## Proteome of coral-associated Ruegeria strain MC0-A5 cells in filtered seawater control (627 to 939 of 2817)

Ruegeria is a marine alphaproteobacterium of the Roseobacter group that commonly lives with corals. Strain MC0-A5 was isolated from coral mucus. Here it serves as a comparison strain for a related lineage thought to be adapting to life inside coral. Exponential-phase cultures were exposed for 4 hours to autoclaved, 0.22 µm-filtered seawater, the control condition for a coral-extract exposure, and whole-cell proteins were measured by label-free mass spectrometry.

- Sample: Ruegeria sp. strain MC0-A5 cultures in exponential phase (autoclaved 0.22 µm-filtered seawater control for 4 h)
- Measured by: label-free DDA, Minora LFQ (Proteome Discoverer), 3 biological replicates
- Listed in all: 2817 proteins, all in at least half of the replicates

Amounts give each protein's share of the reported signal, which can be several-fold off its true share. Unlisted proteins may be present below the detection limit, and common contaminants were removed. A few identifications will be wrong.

hypothetical protein (A5_03362): 0.021%; hypothetical protein (A5_01167): 0.02%; Formate--tetrahydrofolate ligase (B4_02823): 0.02%; hypothetical protein (A5_03198): 0.02%; Biotin carboxylase (B4_02701): 0.02%; Aerobic cobaltochelatase subunit CobT (A5_01188): 0.02%; 30S ribosomal protein S21 (A5_03733): 0.02%; 3-hydroxy-3-isohexenylglutaryl-CoA/hydroxy-methylglutaryl-CoA lyase (A5_03206): 0.02%; Dihydroanticapsin 7-dehydrogenase (A5_03534): 0.02%; Protein-export protein SecB (A5_00421): 0.02%; ATP-dependent protease ATPase subunit HslU (B4_04444): 0.02%; S-(hydroxymethyl)glutathione dehydrogenase (B4_04776): 0.02%.
Dihydroxy-acid dehydratase (A5_00151): 0.02%; hypothetical protein (A5_03576): 0.02%; Tuberculostearic acid methyltransferase UfaA1 (A5_02104): 0.02%; Hippurate hydrolase (B4_01374): 0.02%; putative ATP-dependent transporter SufC (B4_02069): 0.02%; hypothetical protein (A5_03564): 0.02%; hypothetical protein (A5_02235): 0.02%; Histidine biosynthesis bifunctional protein HisB (A5_01675): 0.02%; L-threonine 3-dehydrogenase (A5_02316): 0.02%; Uroporphyrinogen decarboxylase (A5_03763): 0.02%; 6,7-dimethyl-8-ribityllumazine synthase (A5_02824): 0.02%; hypothetical protein (A5_03417): 0.019%.
hypothetical protein (B4_00846): 0.019%; Adenylosuccinate lyase (B4_02520): 0.019%; Signal recognition particle 54 kDa protein (B4_03067): 0.019%; Holliday junction ATP-dependent DNA helicase RuvB (A5_00866): 0.019%; hypothetical protein (A5_02567): 0.019%; UDP-2-acetamido-2-deoxy-3-oxo-D-glucuronate aminotransferase (A5_04117): 0.019%; Vitamin B12 import ATP-binding protein BtuD (A5_02018): 0.019%; Adenylosuccinate synthetase (A5_01888): 0.019%; Aspartate-semialdehyde dehydrogenase 2 (A5_00494): 0.019%; Alpha-D-ribose 1-methylphosphonate 5-triphosphate synthase subunit PhnI (A5_04020): 0.019%; Corrinoid adenosyltransferase (A5_01306): 0.019%; Xanthine phosphoribosyltransferase (A5_02461): 0.019%.
6-phosphogluconolactonase (A5_02491): 0.019%; NAD/NADP-dependent betaine aldehyde dehydrogenase (A5_00699): 0.019%; Fructose import ATP-binding protein FrcA (A5_01102): 0.019%; hypothetical protein (A5_01959): 0.019%; 3-oxoacyl-[acyl-carrier-protein] reductase FabG (B4_02265): 0.019%; hypothetical protein (A5_02384): 0.019%; Glutamyl-tRNA(Gln) amidotransferase subunit A (B4_01000): 0.019%; sn-glycerol-3-phosphate import ATP-binding protein UgpC (A5_01060): 0.018%; 50S ribosomal protein L15 (A5_00945): 0.018%; Pyruvate carboxylase (B4_01101): 0.018%; Dihydrolipoyl dehydrogenase 3 (B4_03886): 0.018%; 3-oxoacyl-[acyl-carrier-protein] reductase FabG (A5_02553): 0.018%.
Pyruvate carboxylase (A5_01682): 0.018%; 50S ribosomal protein L27 (B4_02005): 0.018%; hypothetical protein (A5_00377): 0.018%; Glucose-1-phosphate thymidylyltransferase 2 (A5_03946): 0.018%; Elongation factor P (B4_01273): 0.018%; hypothetical protein (A5_03732): 0.018%; hypothetical protein (A5_00903): 0.018%; 3-methylmercaptopropionyl-CoA dehydrogenase (A5_01757): 0.018%; NADH-quinone oxidoreductase subunit D (A5_03199): 0.018%; N-carbamoyl-L-amino-acid hydrolase (B4_01699): 0.018%; hypothetical protein (A5_02845): 0.018%; Tn3 family transposase TnXax1 (B4_03122): 0.018%.
Phosphate-import ATP-binding protein PhnC (A5_01042): 0.018%; hypothetical protein (A5_03484): 0.018%; Peroxiredoxin (A5_02154): 0.018%; Inosine-5'-monophosphate dehydrogenase (B4_02088): 0.017%; Ribosome-binding ATPase YchF (A5_03431): 0.017%; Bifunctional protein GlmU (A5_03216): 0.017%; NADH-quinone oxidoreductase chain 5 (B4_01424): 0.017%; hypothetical protein (A5_01953): 0.017%; Ribose-phosphate pyrophosphokinase (A5_01471): 0.017%; Phosphomannomutase/phosphoglucomutase (B4_00727): 0.017%; hypothetical protein (A5_01838): 0.017%; 2,3,4,5-tetrahydropyridine-2,6-dicarboxylate N-acetyltransferase (A5_04016): 0.017%.
hypothetical protein (A5_03549): 0.017%; Transcription termination/antitermination protein NusA (A5_00068): 0.017%; D-alanine aminotransferase (B4_03112): 0.017%; Inosose dehydratase (A5_00556): 0.017%; N-acetyl-gamma-glutamyl-phosphate reductase (A5_02238): 0.017%; O-acetyl-L-homoserine sulfhydrylase (A5_02010): 0.017%; Isoleucine--tRNA ligase (B4_02849): 0.017%; O-succinylhomoserine sulfhydrylase (A5_01917): 0.017%; putative ATP-dependent transporter SufC (A5_02396): 0.017%; 5-oxoprolinase subunit A (A5_03528): 0.017%; S-adenosylmethionine synthase (BG7_01257): 0.017%; Peptidyl-tRNA hydrolase (A5_03436): 0.017%.
Putative peroxiredoxin bcp (A5_02695): 0.017%; Cysteine synthase (B4_01788): 0.017%; putative 3-hydroxybutyryl-CoA dehydrogenase (A5_01302): 0.017%; Pyridoxine 5'-phosphate synthase (B4_03010): 0.017%; RNA polymerase sigma factor RpoH (A5_01988): 0.017%; Creatinase (A5_01716): 0.016%; Phosphoserine aminotransferase (A5_00722): 0.016%; Phosphate-specific transport system accessory protein PhoU (BG7_00124): 0.016%; hypothetical protein (A5_03529): 0.016%; Nitrous-oxide reductase (A5_00303): 0.016%; hypothetical protein (A5_04146): 0.016%; Tryptophan synthase beta chain (B4_02889): 0.016%.
putative protein (A5_02861): 0.016%; hypothetical protein (A5_00381): 0.016%; Hydroxyacylglutathione hydrolase GloB (A5_01462): 0.016%; HTH-type transcriptional regulator HdfR (A5_02234): 0.016%; hypothetical protein (A5_03415): 0.016%; Phosphate acyltransferase (A5_02628): 0.016%; Energy-dependent translational throttle protein EttA (A5_03572): 0.016%; Uroporphyrinogen-III C-methyltransferase (A5_01787): 0.016%; Glucose 1-dehydrogenase (B4_00046): 0.016%; hypothetical protein (A5_00639): 0.016%; tRNA-modifying protein YgfZ (A5_01821): 0.016%; Shikimate dehydrogenase (NADP(+)) (A5_00424): 0.016%.
Transcriptional regulatory protein WalR (B4_04949): 0.016%; hypothetical protein (A5_02513): 0.015%; FAD:protein FMN transferase (A5_04168): 0.015%; Pyruvate dehydrogenase complex repressor (A5_00197): 0.015%; 3-methylmercaptopropionyl-CoA dehydrogenase (B4_02628): 0.015%; hypothetical protein (B4_02746): 0.015%; hypothetical protein (BG7_03404): 0.015%; hypothetical protein (A5_03952): 0.015%; Tyrosine--tRNA ligase (A5_02611): 0.015%; Succinate--CoA ligase (A5_03658): 0.015%; Disulfide-bond oxidoreductase YfcG (A5_01755): 0.015%; hypothetical protein (A5_03621): 0.015%.
3-oxoacyl-[acyl-carrier-protein] synthase 2 (B4_02484): 0.015%; UDP-N-acetyl-D-glucosamine 6-dehydrogenase (A5_04107): 0.015%; 50S ribosomal protein L27 (A5_02340): 0.015%; Signal peptidase I (A5_01279): 0.015%; Putative 2-hydroxyacid dehydrogenase (B4_00405): 0.015%; Manganese-binding lipoprotein MntA (A5_00701): 0.015%; Ubiquinone biosynthesis O-methyltransferase (A5_00072): 0.015%; Quinone oxidoreductase 1 (B4_01999): 0.015%; GMP synthase [glutamine-hydrolyzing] (B4_01812): 0.015%; N5-carboxyaminoimidazole ribonucleotide mutase (A5_01488): 0.015%; hypothetical protein (A5_01459): 0.015%; Hippurate hydrolase (A5_02595): 0.015%.
Acylamidase (A5_01738): 0.015%; Ketol-acid reductoisomerase (NADP(+)) (B4_01640): 0.015%; Aminomethyltransferase (A5_00719): 0.015%; Acryloyl-CoA reductase (NADH) (A5_02210): 0.015%; Ribosomal large subunit pseudouridine synthase B (A5_01581): 0.015%; Inositol 2-dehydrogenase/D-chiro-inositol 3-dehydrogenase (A5_00557): 0.015%; hypothetical protein (A5_03314): 0.014%; 3'(2'),5'-bisphosphate nucleotidase CysQ (B4_04381): 0.014%; hypothetical protein (A5_02691): 0.014%; Glycine betaine-binding periplasmic protein OusX (A5_03976): 0.014%; hypothetical protein (A5_03922): 0.014%; Arginase (A5_02054): 0.014%.
dTDP-3,4-didehydro-2,6-dideoxy-alpha-D-glucose 3-reductase (A5_01990): 0.014%; ATP-dependent Clp protease ATP-binding subunit ClpA (B4_00643): 0.014%; Cell cycle response regulator CtrA (B4_01969): 0.014%; UDP-2,3-diacetamido-2,3-dideoxy-D-glucuronate 2-epimerase (A5_04114): 0.014%; hypothetical protein (A5_02480): 0.014%; hypothetical protein (A5_03466): 0.014%; hypothetical protein (A5_02725): 0.014%; Uridylate kinase (B4_01781): 0.014%; hypothetical protein (A5_01590): 0.014%; Na(+)-translocating NADH-quinone reductase subunit F (B4_00815): 0.014%; Cytochrome c-type biogenesis protein CcmH (A5_02243): 0.014%; Protein translocase subunit SecE (A5_00896): 0.014%.
2-isopropylmalate synthase (B4_03967): 0.014%; hypothetical protein (BG7_00137): 0.014%; hypothetical protein (B4_04792): 0.014%; Glucose-6-phosphate isomerase (A5_02490): 0.014%; Cystathionine beta-lyase PatB (A5_01256): 0.014%; 3-oxoacyl-[acyl-carrier-protein] synthase 2 (A5_02734): 0.014%; Peptidyl-prolyl cis-trans isomerase cyp18 (BG7_03400): 0.014%; hypothetical protein (B4_02365): 0.014%; Energy-dependent translational throttle protein EttA (B4_03990): 0.014%; hypothetical protein (A5_00694): 0.014%; 1-(5-phosphoribosyl)-5-[(5-phosphoribosylamino)methylideneamino] imidazole-4-carboxamide isomerase (A5_01672): 0.014%; Cyclohexadienyl dehydrogenase (A5_01455): 0.014%.
Delta-aminolevulinic acid dehydratase (A5_02519): 0.014%; hypothetical protein (A5_01732): 0.014%; putative oxidoreductase (A5_04110): 0.013%; Aminopeptidase N (A5_03244): 0.013%; 1,2-epoxyphenylacetyl-CoA isomerase (A5_03507): 0.013%; Aspartyl/glutamyl-tRNA(Asn/Gln) amidotransferase subunit B (A5_03247): 0.013%; Acrylyl-CoA reductase AcuI (A5_02276): 0.013%; D-alanine aminotransferase (A5_03778): 0.013%; Ribosomal RNA small subunit methyltransferase H (A5_01687): 0.013%; Outer membrane protein assembly factor BamB (B4_02544): 0.013%; hypothetical protein (BG7_02817): 0.013%; hypothetical protein (A5_03557): 0.013%.
ATP synthase epsilon chain (BG7_02846): 0.013%; hypothetical protein (A5_01584): 0.013%; hypothetical protein (B4_04540): 0.013%; Carbon monoxide dehydrogenase medium chain (A5_02169): 0.013%; Orotate phosphoribosyltransferase (B4_02238): 0.013%; CCA-adding enzyme (A5_00452): 0.013%; hypothetical protein (A5_04142): 0.013%; D-hydantoinase/dihydropyrimidinase (A5_02017): 0.013%; Acetolactate synthase isozyme 3 small subunit (A5_02673): 0.013%; Manganese transport system ATP-binding protein MntB (A5_00702): 0.013%; Glutathione amide reductase (B4_01596): 0.013%; ABC transporter periplasmic-binding protein YtfQ (A5_02935): 0.013%.
Bifunctional purine biosynthesis protein PurH (A5_00692): 0.013%; Cytochrome c oxidase subunit 2 (A5_03351): 0.013%; Cold shock protein CspA (A5_03575): 0.013%; Small-conductance mechanosensitive channel (A5_03738): 0.013%; C4-dicarboxylate transport transcriptional regulatory protein DctD (B4_01920): 0.013%; hypothetical protein (A5_01599): 0.013%; Methionine synthase (A5_02477): 0.013%; 2-dehydro-3-deoxyphosphooctonate aldolase (A5_01539): 0.013%; PhoH-like protein (B4_02908): 0.013%; Photosynthetic apparatus regulatory protein RegA (A5_00380): 0.013%; L-Ala-D/L-Glu epimerase (A5_03779): 0.013%; Succinate dehydrogenase flavoprotein subunit (B4_03910): 0.013%.
Lactate-binding periplasmic protein (A5_02910): 0.013%; Endolytic murein transglycosylase (A5_02733): 0.013%; Serine hydroxymethyltransferase 2 (B4_02651): 0.013%; hypothetical protein (A5_03919): 0.013%; Histidinol dehydrogenase (A5_00203): 0.013%; Ribose import ATP-binding protein RbsA (A5_03627): 0.013%; Diacetyl reductase [(S)-acetoin forming] (A5_01352): 0.013%; hypothetical protein (A5_00294): 0.013%; Putative acyltransferase (B4_02631): 0.013%; Tungstate-binding protein TupA (B4_01710): 0.013%; Glucose 1-dehydrogenase 1 (A5_00797): 0.013%; Na(+)-translocating NADH-quinone reductase subunit C (A5_04174): 0.013%.
Phosphoribosylamine--glycine ligase (A5_01911): 0.013%; Glycerol kinase (A5_00600): 0.013%; Universal stress protein F (A5_04322): 0.013%; Acyl-homoserine lactone acylase QuiP (A5_02521): 0.012%; P-loop guanosine triphosphatase YjiA (B4_02577): 0.012%; Hypotaurine/taurine--pyruvate aminotransferase (B4_03099): 0.012%; hypothetical protein (A5_00803): 0.012%; hypothetical protein (A5_01395): 0.012%; Phosphomannomutase/phosphoglucomutase (A5_01538): 0.012%; hypothetical protein (B4_02371): 0.012%; Glucose-1-phosphate cytidylyltransferase (A5_03920): 0.012%; Cytochrome c-551 (A5_00254): 0.012%.
hypothetical protein (A5_00447): 0.012%; Dihydrolipoyl dehydrogenase 3 (A5_03663): 0.012%; Phenylalanine--tRNA ligase beta subunit (A5_03741): 0.012%; hypothetical protein (A5_03953): 0.012%; Arsenite oxidase subunit AioA (A5_00188): 0.012%; Putative competence-damage inducible protein (A5_00647): 0.012%; Tryptophan 2,3-dioxygenase (A5_00064): 0.012%; hypothetical protein (A5_01856): 0.012%; Agmatinase (A5_02594): 0.012%; Argininosuccinate lyase (A5_03673): 0.012%; hypothetical protein (A5_03902): 0.012%; N-acetylmuramate/N-acetylglucosamine kinase (A5_00385): 0.012%.
Exodeoxyribonuclease III (A5_02643): 0.012%; Sarcosine oxidase subunit beta (A5_02805): 0.012%; N-acetyldiaminopimelate deacetylase (B4_01373): 0.012%; Aspartate aminotransferase (A5_02462): 0.012%; Aminomethyltransferase (B4_04846): 0.012%; hypothetical protein (A5_01995): 0.012%; ATP synthase epsilon chain (A5_01468): 0.012%; 30S ribosomal protein S3 (B4_00196): 0.012%; D-threo-aldose 1-dehydrogenase (A5_03281): 0.012%; Ribose import ATP-binding protein RbsA (A5_01426): 0.012%; Curved DNA-binding protein (A5_00744): 0.012%; Aspartate/alanine antiporter (A5_04094): 0.011%.
Ribose 1,5-bisphosphate phosphokinase PhnN (A5_04024): 0.011%; hypothetical protein (A5_01677): 0.011%; hypothetical protein (A5_03758): 0.011%; Ubiquinone hydroxylase UbiL (A5_00815): 0.011%; Ornithine carbamoyltransferase (A5_03305): 0.011%; hypothetical protein (A5_01209): 0.011%; Thermostable carboxypeptidase 1 (A5_02497): 0.011%; hypothetical protein (A5_02788): 0.011%; Carbamoyl-phosphate synthase small chain (A5_01947): 0.011%; P-loop guanosine triphosphatase YjiA (A5_01798): 0.011%; Carbamoyl-phosphate synthase large chain (B4_00703): 0.011%; 30S ribosomal protein S8 (A5_00938): 0.011%.
CTP synthase (A5_01883): 0.011%; hypothetical protein (A5_01285): 0.011%; NADH-quinone oxidoreductase chain 3 (B4_01436): 0.011%; hypothetical protein (A5_00632): 0.011%; Peroxide stress resistance protein YaaA (A5_00587): 0.011%; Nitrite reductase (A5_00299): 0.011%; Methionine--tRNA ligase (A5_02064): 0.011%; N-carbamoyl-L-amino-acid hydrolase (A5_02016): 0.011%; DNA-binding transcriptional regulator NtrC (B4_02228): 0.011%; cytosol aminopeptidase (A5_00489): 0.011%; Carbon monoxide dehydrogenase large chain (A5_02168): 0.011%; Chaperone protein DnaJ (A5_00193): 0.011%.
Cytochrome c-552 (B4_00140): 0.011%; Carbon monoxide dehydrogenase medium chain (B4_01837): 0.011%; Methionine synthase (A5_02245): 0.011%; Succinylornithine transaminase/acetylornithine aminotransferase (A5_03306): 0.011%; Acylamidase (A5_02676): 0.011%; hypothetical protein (A5_03286): 0.011%; hypothetical protein (A5_02227): 0.011%; hypothetical protein (A5_01639): 0.011%; Corrinoid adenosyltransferase (B4_03180): 0.011%; Aspartyl/glutamyl-tRNA(Asn/Gln) amidotransferase subunit B (B4_01347): 0.011%; Leucine-, isoleucine-, valine-, threonine-, and alanine-binding protein (B4_01993): 0.011%; 3-oxoacyl-[acyl-carrier-protein] reductase FabG (A5_02566): 0.011%.
hypothetical protein (B4_01727): 0.011%; hypothetical protein (B4_02218): 0.011%; 3-methylmercaptopropionyl-CoA dehydrogenase (A5_03709): 0.01%; hypothetical protein (A5_03707): 0.01%; NAD-dependent dihydropyrimidine dehydrogenase subunit PreT (B4_01694): 0.01%; NADP-dependent malic enzyme (B4_04415): 0.01%; hypothetical protein (A5_01673): 0.01%; Penicillin-binding protein 1A (A5_02679): 0.01%; D-hydantoinase/dihydropyrimidinase (B4_01700): 0.01%; Taurine-binding periplasmic protein (A5_04051): 0.01%; Spermidine/putrescine import ATP-binding protein PotA (B4_04766): 0.01%; 2,3,4,5-tetrahydropyridine-2,6-dicarboxylate N-succinyltransferase (B4_04881): 0.01%.
N-acetyl-gamma-glutamyl-phosphate reductase (B4_01906): 0.01%; 30S ribosomal protein S1 (BG7_01247): 0.01%; Outer membrane protein assembly factor BamD (A5_01711): 0.01%; Glyceraldehyde-3-phosphate dehydrogenase 2 (B4_01888): 0.01%; Methionine--tRNA ligase (B4_01743): 0.01%; hypothetical protein (A5_03193): 0.01%; L-threonine 3-dehydrogenase (A5_00063): 0.01%; hypothetical protein (B4_00696): 0.01%; Nitric oxide reductase subunit C (A5_00286): 0.01%; Acetoin:2,6-dichlorophenolindophenol oxidoreductase subunit alpha (A5_02705): 0.01%; Phenylalanine--tRNA ligase alpha subunit (A5_03743): 0.01%; Glutamate--tRNA ligase (B4_02167): 0.01%.
Glucitol operon repressor (A5_00405): 0.01%.